Cavia porcellus Serpina3k (SERPIN domain-containing protein)

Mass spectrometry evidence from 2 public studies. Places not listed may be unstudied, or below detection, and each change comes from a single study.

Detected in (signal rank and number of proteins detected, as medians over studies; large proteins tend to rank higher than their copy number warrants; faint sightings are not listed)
choroid; no. 41 of 6700 (1 study)
cochlea; no. 28 of 1300 (1 study)
sclera; no. 120 of 6100 (1 study)
retina; no. 1200 of 6600 (1 study)